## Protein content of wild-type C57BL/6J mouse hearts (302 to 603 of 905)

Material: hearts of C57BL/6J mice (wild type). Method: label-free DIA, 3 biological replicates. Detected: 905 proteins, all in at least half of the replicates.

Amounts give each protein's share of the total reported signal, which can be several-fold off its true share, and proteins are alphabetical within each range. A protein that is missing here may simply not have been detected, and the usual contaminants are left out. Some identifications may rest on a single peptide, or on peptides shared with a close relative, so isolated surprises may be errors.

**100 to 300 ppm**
Gene,Description
Abcb10,"ATP-binding cassette sub-family B member 10, mitochondrial"
Acaa1a,"3-ketoacyl-CoA thiolase A, peroxisomal"
Acadsb,"Short/branched chain specific acyl-CoA dehydrogenase, mitochondrial"
Acly,ATP-citrate synthase
Acox1,Peroxisomal acyl-coenzyme A oxidase 1
Acsf2,"Medium-chain acyl-CoA ligase ACSF2, mitochondrial"
Actr1a,Alpha-centractin
Acyp2,Acylphosphatase-2
Adprhl1,Inactive ADP-ribosyltransferase ARH2
Adss1,Adenylosuccinate synthetase isozyme 1
Agl,Glycogen debranching enzyme
Ahsg,Alpha-2-HS-glycoprotein
Aifm1,"Apoptosis-inducing factor 1, mitochondrial"
Ak2,"Adenylate kinase 2, mitochondrial"
Ak3,"GTP:AMP phosphotransferase AK3, mitochondrial"
Alad,Delta-aminolevulinic acid dehydratase
Aldh5a1,"Succinate-semialdehyde dehydrogenase, mitochondrial"
Ambp,Protein AMBP
Ank1,Ankyrin-1
Ank2,Ankyrin-2
Ankrd29,Ankyrin repeat domain 29
Apoa4,Apolipoprotein A-IV
Apoe,Apolipoprotein E
Apool,MICOS complex subunit Mic27
Arhgap39,Rho GTPase-activating protein 39
Atad1,Outer mitochondrial transmembrane helix translocase
Atp1a2,Sodium/potassium-transporting ATPase subunit alpha-2
Atp2a3,Sarcoplasmic/endoplasmic reticulum calcium ATPase 3
Bckdha,"2-oxoisovalerate dehydrogenase subunit alpha, mitochondrial"
Blvrb,Flavin reductase (NADPH)
Bpgm,Bisphosphoglycerate mutase
Brca2,Breast cancer type 2 susceptibility protein homolog
Bsg,Basigin
Ca1,Carbonic anhydrase 1
Capns1,Calpain small subunit 1
Capza2,F-actin-capping protein subunit alpha-2
Cat,Catalase
Cbr4,3-oxoacyl-[acyl-carrier-protein] reductase
Chchd3,MICOS complex subunit Mic19
Cltc,Clathrin heavy chain 1
Clybl,"Citramalyl-CoA lyase, mitochondrial"
Cmpk1,UMP-CMP kinase
Col6a3,"Collagen, type VI, alpha 3"
Comt,Catechol O-methyltransferase
Coq3,"Ubiquinone biosynthesis O-methyltransferase, mitochondrial"
Coq5,"2-methoxy-6-polyprenyl-1,4-benzoquinol methylase, mitochondrial"
Coq6,"Ubiquinone biosynthesis monooxygenase COQ6, mitochondrial"
Coq8a,"Atypical kinase COQ8A, mitochondrial"
Cp,Ceruloplasmin
Ctnna1,"Catenin (cadherin associated protein), alpha 1"
Ctsd,Cathepsin D
Dcaf8l,DDB1 and CUL4 associated factor 8 like
Dcn,Decorin
Dhrs4,Dehydrogenase/reductase SDR family member 4
Dnaja3,"DnaJ homolog subfamily A member 3, mitochondrial"
Dnajc11,DnaJ homolog subfamily C member 11
Dnm1l,Dynamin-1-like protein
Dock10,Dedicator of cytokinesis protein 10
Dync1h1,Cytoplasmic dynein 1 heavy chain 1
Eci2,Enoyl-CoA delta isomerase 2
Eef1a1,Elongation factor 1-alpha 1
Eef1g,Elongation factor 1-gamma
Ehd2,EH domain-containing protein 2
Ehd4,EH domain-containing protein 4
Eif5a,Eukaryotic translation initiation factor 5A-1
Epha5,Ephrin type-A receptor 5
Esd,S-formylglutathione hydrolase
Ets1,Protein C-ets-1
Fahd1,"Oxaloacetate tautomerase FAHD1, mitochondrial"
Fam210a,Protein FAM210A
Fech,"Ferrochelatase, mitochondrial"
Fetub,Fetuin-B
Fga,Fibrinogen alpha chain
Fgb,Fibrinogen beta chain
Fgg,Fibrinogen gamma chain
Fis1,Mitochondrial fission 1 protein
Fmnl2,Formin-like protein 2
Fn1,Fibronectin
Frat1,Proto-oncogene FRAT1
Gatd3a,Glutamine amidotransferase like class 1 domain containing 3A
Gda,Guanine deaminase
Glrx3,Glutaredoxin-3
Glud1,"Glutamate dehydrogenase 1, mitochondrial"
Gpd1l,Glycerol-3-phosphate dehydrogenase 1-like protein
Gpx1,Glutathione peroxidase 1
Gpx3,Glutathione peroxidase 3
Grhpr,Glyoxylate reductase/hydroxypyruvate reductase
Gstp1,Glutathione S-transferase P 1
H1-2,Histone H1.2
Hibadh,"3-hydroxyisobutyrate dehydrogenase, mitochondrial"
Hibch,"3-hydroxyisobutyryl-CoA hydrolase, mitochondrial"
Hint1,Adenosine 5'-monophosphoramidase HINT1
Hnrnpa2b1,Heterogeneous nuclear ribonucleoproteins A2/B1
Hsd17b4,Peroxisomal multifunctional enzyme type 2
Hsdl2,Hydroxysteroid dehydrogenase-like protein 2
Hsf1,Heat shock factor protein 1
Hsp90b1,Endoplasmin
Hspa4,Heat shock 70 kDa protein 4
Hspa5,Endoplasmic reticulum chaperone BiP
Hspb1,Heat shock protein beta-1
Hspb6,Heat shock protein beta-6
Hspb7,Heat shock protein beta-7
Iars2,"Isoleucine--tRNA ligase, mitochondrial"
Isoc2a,Isochorismatase domain-containing protein 2A
Itga7,Integrin alpha-7
Itih4,"Inter alpha-trypsin inhibitor, heavy chain 4"
Jup,Junction plakoglobin
Kng1,Kininogen-1
Letm1,Mitochondrial proton/calcium exchanger protein
Lmna,Prelamin-A/C
Lonp1,"Lon protease homolog, mitochondrial"
Macf1,"Microtubule-actin cross-linking factor 1, isoforms 6/7"
Mccc1,"Methylcrotonoyl-CoA carboxylase subunit alpha, mitochondrial"
Me1,NADP-dependent malic enzyme
Mecr,"Enoyl-[acyl-carrier-protein] reductase, mitochondrial"
Mif,Macrophage migration inhibitory factor
Mmut,"Methylmalonyl-CoA mutase, mitochondrial"
Msn,Moesin
Mt-Cyb,Cytochrome b
Mtfp1,Mitochondrial fission process protein 1
Myh9,Myosin-9
Myl6,Myosin light polypeptide 6
Mylk3,Myosin light chain kinase 3
Naca,"Nascent polypeptide-associated complex subunit alpha, muscle-specific form"
Nceh1,Neutral cholesterol ester hydrolase 1
Ndufa11,NADH dehydrogenase [ubiquinone] 1 alpha subcomplex subunit 11
Ndufa5,NADH dehydrogenase [ubiquinone] 1 alpha subcomplex subunit 5
Ndufa7,NADH dehydrogenase [ubiquinone] 1 alpha subcomplex subunit 7
Ndufb11,"NADH dehydrogenase [ubiquinone] 1 beta subcomplex subunit 11, mitochondrial"
Ndufb2,"NADH dehydrogenase [ubiquinone] 1 beta subcomplex subunit 2, mitochondrial"
Ndufb7,NADH dehydrogenase [ubiquinone] 1 beta subcomplex subunit 7
Ndufb8,"NADH dehydrogenase [ubiquinone] 1 beta subcomplex subunit 8, mitochondrial"
Ndufs8,"NADH dehydrogenase [ubiquinone] iron-sulfur protein 8, mitochondrial"
Nebl,LIM zinc-binding domain-containing Nebulette
Nup188,Nucleoporin NUP188
Obscn,Obscurin
Ogdhl,oxoglutarate dehydrogenase (succinyl-transferring)
Ola1,Obg-like ATPase 1
P4hb,Protein disulfide-isomerase
Paics,Bifunctional phosphoribosylaminoimidazole carboxylase/phosphoribosylaminoimidazole succinocarboxamide synthetase
Pc,"Pyruvate carboxylase, mitochondrial"
Pcbp2,Poly(rC)-binding protein 2
Pccb,"Propionyl-CoA carboxylase beta chain, mitochondrial"
Pcmt1,Protein-L-isoaspartate(D-aspartate) O-methyltransferase
Pdia6,Protein disulfide-isomerase A6
Pdk4,"[Pyruvate dehydrogenase (acetyl-transferring)] kinase isozyme 4, mitochondrial"
Pdlim5,PDZ and LIM domain protein 5
Pf4,Platelet factor 4
Pgam1,Phosphoglycerate mutase 1
Pgls,6-phosphogluconolactonase
Pgm5,Phosphoglucomutase-like protein 5
Phb2,Prohibitin-2
Pkp2,Plakophilin-2
Plin3,Perilipin-3
Plin4,Perilipin-4
Pnp,Purine nucleoside phosphorylase
Ppa2,"Inorganic pyrophosphatase 2, mitochondrial"
Ppia,Peptidyl-prolyl cis-trans isomerase A
Ppib,Peptidyl-prolyl cis-trans isomerase B
Ppp2r1a,Serine/threonine-protein phosphatase 2A 65 kDa regulatory subunit A alpha isoform
Prdx6,Peroxiredoxin-6
Psmb1,Proteasome subunit beta type-1
Psmb6,Proteasome subunit beta type-6
Psmd2,26S proteasome non-ATPase regulatory subunit 2
Rab11b,Ras-related protein Rab-11B
Rab14,Ras-related protein Rab-14
Ran,GTP-binding nuclear protein Ran
Rapsn,43 kDa receptor-associated protein of the synapse
Rars1,"Arginine--tRNA ligase, cytoplasmic"
Rmdn1,Regulator of microtubule dynamics protein 1
Rpl15,Large ribosomal subunit protein eL15
Rpl18,Large ribosomal subunit protein eL18
Rpl27a,Large ribosomal subunit protein uL15
Rpl4,Large ribosomal subunit protein uL4
Rpl6,Large ribosomal subunit protein eL6
Rplp1,Large ribosomal subunit protein P1
Rplp2,Large ribosomal subunit protein P2
Rps13,Small ribosomal subunit protein uS15
Rps24,Small ribosomal subunit protein eS24
Rps5,Small ribosomal subunit protein uS7
Rpsa,Small ribosomal subunit protein uS2
Rtn2,Reticulon-2
S100a1,Protein S100-A1
Sacm1l,Phosphatidylinositol-3-phosphatase SAC1
Sdr39u1,Epimerase family protein SDR39U1
Serpinc1,Antithrombin-III
Slc12a1,Solute carrier family 12 member 1
Slc16a1,Monocarboxylate transporter 1
Slc25a42,Mitochondrial coenzyme A transporter SLC25A42
Smyd1,Histone-lysine N-methyltransferase Smyd1
Snrpb/Snrpn,Small nuclear ribonucleoprotein-associated protein B
Sorbs1,Sorbin and SH3 domain-containing protein 1
Spr,Sepiapterin reductase
Sptan1,"Spectrin alpha chain, non-erythrocytic 1"
Suclg2,"Succinate--CoA ligase [GDP-forming] subunit beta, mitochondrial"
Tagln2,Transgelin-2
Tcap,Telethonin
Tgm2,Protein-glutamine gamma-glutamyltransferase 2
Thbs1,Thrombospondin-1
Tiam1,Rho guanine nucleotide exchange factor TIAM1
Timm8a2/Timm8a1,Putative mitochondrial import inner membrane translocase subunit Tim8 A-B
Tmem65,Transmembrane protein 65
Trappc13,Trafficking protein particle complex subunit 13
Trim72,Tripartite motif-containing protein 72
Tubb1,Tubulin beta-1 chain
Tubb4b,Tubulin beta-4B chain
Txn,Thioredoxin
Txnl1,Thioredoxin-like protein 1
Uba1,Ubiquitin-like modifier-activating enzyme 1
Ube2n,Ubiquitin-conjugating enzyme E2 N
Uqcr11,Cytochrome b-c1 complex subunit 10
Uqcrb,Cytochrome b-c1 complex subunit 7
Vcl,Vinculin
Vmn2r4,"Vomeronasal 2, receptor 4"
Ywhae,14-3-3 protein epsilon

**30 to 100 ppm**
Gene,Protein
Abhd10,"Palmitoyl-protein thioesterase ABHD10, mitochondrial"
Acot7,Cytosolic acyl coenzyme A thioester hydrolase
Acp1,Low molecular weight phosphotyrosine protein phosphatase
Adh5,Alcohol dehydrogenase class-3
Adsl,Adenylosuccinate lyase
Ahnak,AHNAK nucleoprotein (desmoyokin)
Anxa2,Annexin A2
Apobec2,C->U-editing enzyme APOBEC-2
Apoc3,Apolipoprotein C-III
Art5,Ecto-ADP-ribosyltransferase 5
Atic,Bifunctional purine biosynthesis protein ATIC
C1qbp,"Complement component 1 Q subcomponent-binding protein, mitochondrial"
Cavin1,Caveolae-associated protein 1
Cavin2,Caveolae-associated protein 2
Cct2,T-complex protein 1 subunit beta
Cct5,T-complex protein 1 subunit epsilon
Cct8,T-complex protein 1 subunit theta
Cdc42,Cell division control protein 42 homolog
Cfl1,Cofilin-1
Chchd2,Coiled-coil-helix-coiled-coil-helix domain-containing protein 2
Cluh,Clustered mitochondria protein homolog
Cmbl,Carboxymethylenebutenolidase homolog
Col15a1,Collagen alpha-1(XV) chain
Cox6a2,"Cytochrome c oxidase subunit 6A2, mitochondrial"
Dpysl2,Dihydropyrimidinase-related protein 2
Echdc2,"Enoyl-CoA hydratase domain-containing protein 2, mitochondrial"
Fah,Fumarylacetoacetase
Fahd2a,"Oxaloacetate tautomerase Fahd2a, mitochondrial"
Fkbp1a,Peptidyl-prolyl cis-trans isomerase FKBP1A
Gars1,Glycine--tRNA ligase
Gdi1,Rab GDP dissociation inhibitor alpha
Gstm2,Glutathione S-transferase Mu 2
Gys1,"Glycogen [starch] synthase, muscle"
H2ax,Histone H2AX
Hdhd2,Haloacid dehalogenase-like hydrolase domain-containing protein 2
Hrg,Histidine-rich glycoprotein
Hspg2,Basement membrane-specific heparan sulfate proteoglycan core protein
Kgd4,Alpha-ketoglutarate dehydrogenase component 4
Kpnb1,Importin subunit beta-1
Lama2,Laminin subunit alpha-2
Lap3,Cytosol aminopeptidase
Me3,"NADP-dependent malic enzyme, mitochondrial"
Mpc1,Mitochondrial pyruvate carrier 1
Mrpl19,Large ribosomal subunit protein bL19m
Mrps5,Small ribosomal subunit protein uS5m
Naxe,NAD(P)H-hydrate epimerase
Ndufab1,"Acyl carrier protein, mitochondrial"
Ndufb9,NADH dehydrogenase [ubiquinone] 1 beta subcomplex subunit 9
Ndufs5,NADH dehydrogenase [ubiquinone] iron-sulfur protein 5
Ndufv3,"NADH dehydrogenase [ubiquinone] flavoprotein 3, mitochondrial"
Nol3,Nucleolar protein 3
Nt5dc3,5'-nucleotidase domain-containing protein 3
Nudt7,Peroxisomal coenzyme A diphosphatase NUDT7
Opa1,"Dynamin-like GTPase OPA1, mitochondrial"
Pfkl,"ATP-dependent 6-phosphofructokinase, liver type"
Ppif,"Peptidyl-prolyl cis-trans isomerase F, mitochondrial"
Psap,Prosaposin
Psma3,Proteasome subunit alpha type-3
Psmb3,Proteasome subunit beta type-3
Ptges2,Prostaglandin E synthase 2
Ptgr3,Prostaglandin reductase-3
Q8VE95,UPF0598 protein C8orf82 homolog
Rap1a/Rap1b,Ras-related protein Rap-1A
Rhoc/Rhoa,Rho-related GTP-binding protein RhoC
Rpl22,Large ribosomal subunit protein eL22
Rpl23,Large ribosomal subunit protein uL14
Rpl8,Large ribosomal subunit protein uL2
Rplp0,Large ribosomal subunit protein uL10
Rps26,Small ribosomal subunit protein eS26
Rps3,Small ribosomal subunit protein uS3
Rps7,Small ribosomal subunit protein eS7
Serpina1b,Alpha-1-antitrypsin 1-2
Serpinf2,Alpha-2-antiplasmin
Setd4,SET domain-containing protein 4
Sirt5,"NAD-dependent protein deacylase sirtuin-5, mitochondrial"
Smpx,Small muscular protein
Sorbs2,Sorbin and SH3 domain-containing protein 2
Spta1,"Spectrin alpha chain, erythrocytic 1"
Sptbn1,"Spectrin beta chain, non-erythrocytic 1"
Stip1,Stress-induced-phosphoprotein 1
Topbp1,DNA topoisomerase 2-binding protein 1
Tpm4,Tropomyosin alpha-4 chain
Trim63/Trim54,E3 ubiquitin-protein ligase TRIM63
Ttc38,Tetratricopeptide repeat protein 38
Usp5,Ubiquitin carboxyl-terminal hydrolase 5
Vps35,Vacuolar protein sorting-associated protein 35
Wdr1,WD repeat-containing protein 1